Title: MRC1 (Mannose receptor C-type 1) in Sus scrofa

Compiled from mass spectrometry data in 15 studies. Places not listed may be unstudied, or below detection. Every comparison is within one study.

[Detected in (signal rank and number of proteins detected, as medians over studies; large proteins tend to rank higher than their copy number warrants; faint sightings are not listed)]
- blood plasma  no. 260 of 1000 (1 study)
- liver  no. 710 of 3700 (2 studies, 590 to 840)
- lung  no. 1400 of 6100 (1 study)
- airway leukocytes  no. 960 of 2400 (1 study)
- heart  no. 980 of 2400 (1 study)
- lung lower lobe  no. 1200 of 3200 (1 study)
- breast  no. 970 of 2200 (1 study)
- artery  no. 950 of 2100 (1 study)
- lung upper lobe  no. 1200 of 2900 (1 study)
- peripheral blood mononuclear cells  no. 1200 of 2800 (1 study)
- pancreas  no. 1900 of 6000 (1 study)
- lung  no. 2400 of 4600 (1 study)
- longissimus dorsi muscle  no. 2600 of 5100 (1 study)
- right ventricle  no. 2800 of 5000 (1 study)
- right atrium  no. 2900 of 5200 (1 study)
- endometrium  no. 3000 of 5100 (1 study)
- left atrium  no. 3100 of 5200 (1 study)
- left ventricle  no. 3400 of 5000 (1 study)

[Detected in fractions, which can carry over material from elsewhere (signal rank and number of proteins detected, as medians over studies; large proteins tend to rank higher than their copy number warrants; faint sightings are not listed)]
- breast, decellularized extracellular matrix  no. 220 of 1300 (1 study)
- blood plasma, depleted of abundant proteins  no. 230 of 1100 (1 study)

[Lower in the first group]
- endpoint after lavage and harmful ventilation vs before injury [lung biopsies of anaesthetised Yorkshire pigs]: 3× (n=2)